**M0Z170 (Uncharacterized protein), Hordeum vulgare**

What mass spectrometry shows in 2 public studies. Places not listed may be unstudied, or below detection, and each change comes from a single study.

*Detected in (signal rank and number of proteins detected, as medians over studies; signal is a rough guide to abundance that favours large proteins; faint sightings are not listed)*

* shoot	no. 770 of 1800 (1 study)
* root	no. 960 of 1900 (1 study)
* root tip	no. 2200 of 3900 (1 study)

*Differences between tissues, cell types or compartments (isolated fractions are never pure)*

* shoot vs root, untreated, in Hordeum vulgare: 1.6× higher (n=3)